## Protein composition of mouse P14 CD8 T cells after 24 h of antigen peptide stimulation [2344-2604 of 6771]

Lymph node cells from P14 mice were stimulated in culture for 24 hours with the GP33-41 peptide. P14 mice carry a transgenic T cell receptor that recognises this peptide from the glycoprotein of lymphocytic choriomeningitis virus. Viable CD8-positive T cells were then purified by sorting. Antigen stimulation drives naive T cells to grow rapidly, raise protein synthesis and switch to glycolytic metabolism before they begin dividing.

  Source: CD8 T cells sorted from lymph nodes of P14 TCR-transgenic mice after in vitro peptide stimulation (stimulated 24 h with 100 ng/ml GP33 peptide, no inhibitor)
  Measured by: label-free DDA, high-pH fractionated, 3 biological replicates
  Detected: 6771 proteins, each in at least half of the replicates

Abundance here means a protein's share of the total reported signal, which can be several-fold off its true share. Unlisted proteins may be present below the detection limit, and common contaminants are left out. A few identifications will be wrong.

  Stap1 Signal-transducing adaptor protein 1: 39 ppm
  Ifi35 Interferon-induced 35 kDa protein homolog: 39 ppm
  Lgals9 Galectin-9: 39 ppm
  Akap9 A-kinase anchor protein 9: 39 ppm
  Gbe1 1,4-alpha-glucan-branching enzyme: 39 ppm
  Pdcd4 Programmed cell death protein 4: 39 ppm
  Srsf9 Serine/arginine-rich splicing factor 9: 39 ppm
  Ppp1r9b Neurabin-2: 39 ppm
  Ist1 IST1 homolog: 39 ppm
  Exoc2 Exocyst complex component 2: 39 ppm
  Colgalt1 Procollagen galactosyltransferase 1: 39 ppm
  Lad1 Ladinin-1: 39 ppm
  Pkn1 Serine/threonine-protein kinase N1: 38 ppm
  Cep170 Centrosomal protein of 170 kDa: 38 ppm
  Gmfb Glia maturation factor beta: 38 ppm
  Shkbp1 SH3KBP1-binding protein 1: 38 ppm
  Arl3 ADP-ribosylation factor-like protein 3: 38 ppm
  Ppp1r11 E3 ubiquitin-protein ligase PPP1R11: 38 ppm
  Slc25a13 Electrogenic aspartate/glutamate antiporter SLC25A13, mitochondrial: 38 ppm
  Banf1 Barrier-to-autointegration factor: 38 ppm
  Snap29 Synaptosomal-associated protein 29: 38 ppm
  Bod1l Biorientation of chromosomes in cell division protein 1-like 1: 38 ppm
  Alad Delta-aminolevulinic acid dehydratase: 38 ppm
  Ppp3cb Serine/threonine-protein phosphatase 2B catalytic subunit beta isoform: 38 ppm
  Cdyl2 Chromodomain Y-like protein 2: 38 ppm
  Acy1 Aminoacylase-1: 38 ppm
  Gins4 DNA replication complex GINS protein SLD5: 38 ppm
  Nelfb Negative elongation factor B: 38 ppm
  Nfu1 NFU1 iron-sulfur cluster scaffold homolog, mitochondrial: 38 ppm
  Stam2 Signal transducing adapter molecule 2: 38 ppm
  Ash2l Set1/Ash2 histone methyltransferase complex subunit ASH2: 38 ppm
  Psme4 Proteasome activator complex subunit 4: 38 ppm
  Atp2b1 Plasma membrane calcium-transporting ATPase 1: 38 ppm
  Snrpg Small nuclear ribonucleoprotein G: 38 ppm
  Ranbp9 Ran-binding protein 9: 38 ppm
  Trmt10c tRNA methyltransferase 10 homolog C: 38 ppm
  Pdpk1 3-phosphoinositide-dependent protein kinase 1: 38 ppm
  Ntmt1 N-terminal Xaa-Pro-Lys N-methyltransferase 1: 38 ppm
  Stk38 Serine/threonine-protein kinase 38: 38 ppm
  Tasor Protein TASOR: 38 ppm
  Vwa5a von Willebrand factor A domain-containing protein 5A: 38 ppm
  Cdk7 Cyclin-dependent kinase 7: 38 ppm
  Rhot2 Mitochondrial Rho GTPase 2: 38 ppm
  Alg2 Alpha-1,3/1,6-mannosyltransferase ALG2: 38 ppm
  Ncaph2 Condensin-2 complex subunit H2: 37 ppm
  Dcaf7 DDB1- and CUL4-associated factor 7: 37 ppm
  Ak4 Adenylate kinase 4, mitochondrial: 37 ppm
  Pbdc1 Protein PBDC1: 37 ppm
  Ncf1 Neutrophil cytosol factor 1: 37 ppm
  Ttc1 Tetratricopeptide repeat protein 1: 37 ppm
  Mnat1 CDK-activating kinase assembly factor MAT1: 37 ppm
  Kif20b Kinesin-like protein KIF20B: 37 ppm
  Dcun1d1 DCN1-like protein 1: 37 ppm
  Wdr73 Integrator complex assembly factor WDR73: 37 ppm
  Armc6 Armadillo repeat-containing protein 6: 37 ppm
  Ubr2 E3 ubiquitin-protein ligase UBR2: 37 ppm
  Tapbpl Tapasin-related protein: 37 ppm
  Thada tRNA (32-2'-O)-methyltransferase regulator THADA: 37 ppm
  Ubash3b Ubiquitin-associated and SH3 domain-containing protein B: 37 ppm
  Rad51 DNA repair protein RAD51 homolog 1: 37 ppm
  Heatr5b HEAT repeat-containing protein 5B: 37 ppm
  Rbm34 RNA-binding protein 34: 37 ppm
  Ndufb9 NADH dehydrogenase [ubiquinone] 1 beta subcomplex subunit 9: 37 ppm
  Prkd2 Serine/threonine-protein kinase D2: 37 ppm
  Stard4 StAR-related lipid transfer protein 4: 37 ppm
  Limd1 LIM domain-containing protein 1: 37 ppm
  Ap3d1 AP-3 complex subunit delta-1: 37 ppm
  Trim33 E3 ubiquitin-protein ligase TRIM33: 37 ppm
  Necap2 Adaptin ear-binding coat-associated protein 2: 37 ppm
  Bcap29 B-cell receptor-associated protein 29: 37 ppm
  Mapre2 Microtubule-associated protein RP/EB family member 2: 37 ppm
  Gsto1 Glutathione S-transferase omega-1: 37 ppm
  Irf2bp1 Interferon regulatory factor 2-binding protein 1: 37 ppm
  Pik3r4 Phosphoinositide 3-kinase regulatory subunit 4: 37 ppm
  Ndufaf2 NADH dehydrogenase [ubiquinone] 1 alpha subcomplex assembly factor 2: 37 ppm
  Mtx2 Metaxin-2: 37 ppm
  Lypla2 Acyl-protein thioesterase 2: 37 ppm
  Gtf2e1 General transcription factor IIE subunit 1: 37 ppm
  Mcu Calcium uniporter protein, mitochondrial: 37 ppm
  Orc2 Origin recognition complex subunit 2: 37 ppm
  Atg2b Autophagy-related protein 2 homolog B: 37 ppm
  Il2ra Interleukin-2 receptor subunit alpha: 37 ppm
  Slc38a9 Neutral amino acid transporter 9: 36 ppm, found in 2 of 3
  Htt Huntingtin: 36 ppm
  Prpf38b Pre-mRNA-splicing factor 38B: 36 ppm
  Qtrt2 Queuine tRNA-ribosyltransferase accessory subunit 2: 36 ppm
  Nnt NAD(P) transhydrogenase, mitochondrial: 36 ppm
  Rpl37 Large ribosomal subunit protein eL37: 36 ppm
  Tacc3 Transforming acidic coiled-coil-containing protein 3: 36 ppm
  Hdgfl2 Hepatoma-derived growth factor-related protein 2: 36 ppm
  Tm9sf4 Transmembrane 9 superfamily member 4: 36 ppm
  Znf800 Zinc finger protein 800: 36 ppm
  Cenpe Centromere-associated protein E: 36 ppm
  Ubr1 E3 ubiquitin-protein ligase UBR1: 36 ppm
  Prkar2a cAMP-dependent protein kinase type II-alpha regulatory subunit: 36 ppm
  Enoph1 Enolase-phosphatase E1: 36 ppm
  Toe1 Target of EGR1 protein 1: 36 ppm
  Arrb1 Beta-arrestin-1: 36 ppm
  Ctps2 CTP synthase 2: 36 ppm
  Foxk1 Forkhead box protein K1: 36 ppm
  Adi1 Acireductone dioxygenase: 36 ppm
  Lamp1 Lysosome-associated membrane glycoprotein 1: 36 ppm
  Rab3gap2 Rab3 GTPase-activating protein non-catalytic subunit: 36 ppm
  Itpr2 Inositol 1,4,5-trisphosphate-gated calcium channel ITPR2: 36 ppm
  Sap30bp SAP30-binding protein: 36 ppm
  Ctnna1 Catenin alpha-1: 36 ppm
  Babam1 BRISC and BRCA1-A complex member 1: 36 ppm
  Acbd3 Golgi resident protein GCP60: 36 ppm
  Ly9 T-lymphocyte surface antigen Ly-9: 36 ppm
  Ppm1f Protein phosphatase 1F: 36 ppm
  Cactin Splicing factor Cactin: 36 ppm
  Cdc45 Cell division control protein 45 homolog: 36 ppm
  Gorasp2 Golgi reassembly-stacking protein 2: 36 ppm
  Vat1 Synaptic vesicle membrane protein VAT-1 homolog: 36 ppm
  Gbp3 Guanylate-binding protein 3: 36 ppm
  Smc5 Structural maintenance of chromosomes protein 5: 36 ppm
  Rbm12 RNA-binding protein 12: 36 ppm
  Mrps17 Small ribosomal subunit protein uS17m: 36 ppm
  Cd82 CD82 antigen: 36 ppm
  Srbd1 S1 RNA-binding domain-containing protein 1: 36 ppm
  Znf22 Zinc finger protein 22: 36 ppm
  Ankrd52 Serine/threonine-protein phosphatase 6 regulatory ankyrin repeat subunit C: 36 ppm
  Zng1 Zinc-regulated GTPase metalloprotein activator 1: 36 ppm
  Brcc3 Lys-63-specific deubiquitinase BRCC36: 36 ppm
  Vps36 Vacuolar protein-sorting-associated protein 36: 36 ppm
  Cdc27 Cell division cycle protein 27 homolog: 36 ppm
  Gmds GDP-mannose 4,6 dehydratase: 35 ppm
  Rps19bp1 Active regulator of SIRT1: 35 ppm
  Cd2 T-cell surface antigen CD2: 35 ppm
  Larp4b La-related protein 4B: 35 ppm
  Strn3 Striatin-3: 35 ppm
  Aldh2 Aldehyde dehydrogenase, mitochondrial: 35 ppm
  Tdp2 Tyrosyl-DNA phosphodiesterase 2: 35 ppm
  Atp6v1f V-type proton ATPase subunit F: 35 ppm
  Ssu72 RNA polymerase II subunit A C-terminal domain phosphatase SSU72: 35 ppm
  Ccna2 Cyclin-A2: 35 ppm
  Dhodh Dihydroorotate dehydrogenase (quinone), mitochondrial: 35 ppm
  Znf512 Zinc finger protein 512: 35 ppm
  Kmt2a Histone-lysine N-methyltransferase 2A: 35 ppm
  Arglu1 Arginine and glutamate-rich protein 1: 35 ppm
  Zranb2 Zinc finger Ran-binding domain-containing protein 2: 35 ppm
  Nefh Neurofilament heavy polypeptide: 35 ppm
  Cd48 CD48 antigen: 35 ppm
  Zc3h4 Zinc finger CCCH domain-containing protein 4: 35 ppm
  Ercc3 General transcription and DNA repair factor IIH helicase/translocase subunit XPB: 35 ppm
  Snrpc U1 small nuclear ribonucleoprotein C: 35 ppm
  Cggbp1 CGG triplet repeat-binding protein 1: 35 ppm
  Gstt2 Glutathione S-transferase theta-2: 35 ppm
  Spn Leukosialin: 35 ppm
  Rap2c Ras-related protein Rap-2c: 35 ppm
  Pip4k2a Phosphatidylinositol 5-phosphate 4-kinase type-2 alpha: 35 ppm
  Abitram Protein Abitram: 35 ppm
  Mdp1 Magnesium-dependent phosphatase 1: 35 ppm
  Cdc23 Cell division cycle protein 23 homolog: 35 ppm
  Chm Rab proteins geranylgeranyltransferase component A 1: 35 ppm
  Mrpl21 Large ribosomal subunit protein bL21m: 35 ppm
  Setd3 Actin-histidine N-methyltransferase: 35 ppm
  Etnk1 Ethanolamine kinase 1: 35 ppm
  Cpsf4 Cleavage and polyadenylation specificity factor subunit 4: 35 ppm
  Dgcr8 Microprocessor complex subunit DGCR8: 35 ppm
  Wdr89 WD repeat-containing protein 89: 35 ppm
  Vcl Vinculin: 35 ppm
  Dcun1d5 DCN1-like protein 5: 35 ppm
  Twf1 Twinfilin-1: 35 ppm
  Trmt1 tRNA (guanine(26)-N(2))-dimethyltransferase: 35 ppm
  Glo1 Lactoylglutathione lyase: 34 ppm
  Nedd1 Protein NEDD1: 34 ppm
  Pfdn2 Prefoldin subunit 2: 34 ppm
  Exoc7 Exocyst complex component 7: 34 ppm
  Tma7 Translation machinery-associated protein 7: 34 ppm
  Pclaf PCNA-associated factor: 34 ppm
  Lactb Serine beta-lactamase-like protein LACTB, mitochondrial: 34 ppm
  Ly75 Lymphocyte antigen 75: 34 ppm
  Mrpl15 Large ribosomal subunit protein uL15m: 34 ppm
  Atp6v1d V-type proton ATPase subunit D: 34 ppm
  Prkcd Protein kinase C delta type: 34 ppm
  Hsd17b11 Estradiol 17-beta-dehydrogenase 11: 34 ppm
  Syf2 Pre-mRNA-splicing factor SYF2: 34 ppm
  H2-Ab1 H-2 class II histocompatibility antigen, A beta chain: 34 ppm
  Msmo1 Methylsterol monooxygenase 1: 34 ppm
  Pcyt2 Ethanolamine-phosphate cytidylyltransferase: 34 ppm
  Strn4 Striatin-4: 34 ppm
  Trappc8 Trafficking protein particle complex 8: 34 ppm
  Gyg1 Glycogenin-1: 34 ppm
  Nfatc2 Nuclear factor of activated T-cells, cytoplasmic 2: 34 ppm
  Arhgap25 Rho GTPase-activating protein 25: 34 ppm
  Uba7 Ubiquitin-like modifier-activating enzyme 7: 34 ppm
  Aldh4a1 Delta-1-pyrroline-5-carboxylate dehydrogenase, mitochondrial: 34 ppm
  Hm13 Signal peptide peptidase: 34 ppm
  Akap1 A-kinase anchor protein 1, mitochondrial: 34 ppm
  Polr2h DNA-directed RNA polymerases I, II, and III subunit RPABC3: 34 ppm
  Afg3l1 Mitochondrial inner membrane m-AAA protease component AFG3L1: 34 ppm
  Pdcd2 Programmed cell death protein 2: 34 ppm
  Eml3 Echinoderm microtubule-associated protein-like 3: 34 ppm
  Mrps10 Small ribosomal subunit protein uS10m: 34 ppm
  Tubgcp2 Gamma-tubulin complex component 2: 34 ppm
  Ftsj1 tRNA (cytidine(32)/guanosine(34)-2'-O)-methyltransferase: 34 ppm
  Slamf1 Signaling lymphocytic activation molecule: 34 ppm
  Dynll1 Dynein light chain 1, cytoplasmic: 34 ppm
  Stk17b Serine/threonine-protein kinase 17B: 34 ppm
  Znhit6 Box C/D snoRNA protein 1: 34 ppm
  Ppih Peptidyl-prolyl cis-trans isomerase H: 34 ppm
  Adam10 Disintegrin and metalloproteinase domain-containing protein 10: 34 ppm
  Pelp1 Proline-, glutamic acid- and leucine-rich protein 1: 33 ppm
  Tmed7 Transmembrane emp24 domain-containing protein 7: 33 ppm
  Selenoh Selenoprotein H: 33 ppm
  Smarcad1 SWI/SNF-related matrix-associated actin-dependent regulator of chromatin subfamily A containing DEAD/H box 1: 33 ppm
  Atxn2 Ataxin-2: 33 ppm
  Cenpv Centromere protein V: 33 ppm
  Txnl4a Thioredoxin-like protein 4A: 33 ppm
  Ppp3r1 Calcineurin subunit B type 1: 33 ppm
  Armc1 Armadillo repeat-containing protein 1: 33 ppm
  Mapk3 Mitogen-activated protein kinase 3: 33 ppm
  Ibtk Inhibitor of Bruton tyrosine kinase: 33 ppm
  Mtx1 Metaxin-1: 33 ppm
  Exoc1 Exocyst complex component 1: 33 ppm
  Abcf3 ATP-binding cassette sub-family F member 3: 33 ppm
  Nkrf NF-kappa-B-repressing factor: 33 ppm
  Tmed5 Transmembrane emp24 domain-containing protein 5: 33 ppm
  Stat5b Signal transducer and activator of transcription 5B: 33 ppm
  Dstn Destrin: 33 ppm
  Serpinb6 Serpin B6: 33 ppm
  Cpt2 Carnitine O-palmitoyltransferase 2, mitochondrial: 33 ppm
  Mcm10 Protein MCM10 homolog: 33 ppm
  Esco2 N-acetyltransferase ESCO2: 33 ppm
  Ttc4 Tetratricopeptide repeat protein 4: 33 ppm
  Prkca Protein kinase C alpha type: 33 ppm
  Nipsnap3b Protein NipSnap homolog 3B: 33 ppm
  Ilkap Integrin-linked kinase-associated serine/threonine phosphatase 2C: 33 ppm
  Unc119b Protein unc-119 homolog B: 33 ppm
  Paxbp1 PAX3- and PAX7-binding protein 1: 33 ppm
  Pom121 Nuclear envelope pore membrane protein POM 121: 33 ppm
  Haus6 HAUS augmin-like complex, subunit 6: 33 ppm
  Ctss Cathepsin S: 33 ppm
  Dcaf8 DDB1- and CUL4-associated factor 8: 33 ppm
  Nudcd3 NudC domain-containing protein 3: 33 ppm
  Tbcel Tubulin-specific chaperone cofactor E-like protein: 33 ppm
  Tnfrsf4 Tumor necrosis factor receptor superfamily member 4: 33 ppm
  Atp1b1 Sodium/potassium-transporting ATPase subunit beta-1: 33 ppm
  Ugp2 UTP--glucose-1-phosphate uridylyltransferase: 33 ppm
  Inpp1 Inositol polyphosphate 1-phosphatase: 33 ppm
  Cdkal1 Threonylcarbamoyladenosine tRNA methylthiotransferase: 33 ppm
  Ufm1 Ubiquitin-fold modifier 1: 33 ppm
  Atp5f1d ATP synthase F(1) complex subunit delta, mitochondrial: 33 ppm
  Isca2 Iron-sulfur cluster assembly 2 homolog, mitochondrial: 33 ppm
  Qrich1 Transcriptional regulator QRICH1: 33 ppm
  Dicer1 Endoribonuclease Dicer: 33 ppm
  Nbas Neuroblastoma amplified sequence: 33 ppm
  Polb DNA polymerase beta: 33 ppm
  Lactb2 Endoribonuclease LACTB2: 33 ppm
  Sema4d Semaphorin-4D: 32 ppm
  Qtrt1 Queuine tRNA-ribosyltransferase catalytic subunit 1: 32 ppm
  Gimap3 GTPase IMAP family member 3: 32 ppm
  Ints11 Integrator complex subunit 11: 32 ppm
  Pmvk Phosphomevalonate kinase: 32 ppm
  Nelfa Negative elongation factor A: 32 ppm
  Ncbp3 Nuclear cap-binding protein subunit 3: 32 ppm
  Eomes Eomesodermin homolog: 32 ppm
  Cpox Oxygen-dependent coproporphyrinogen-III oxidase, mitochondrial: 32 ppm
  Mrpl45 Large ribosomal subunit protein mL45: 32 ppm
  Galnt1 Polypeptide N-acetylgalactosaminyltransferase 1: 32 ppm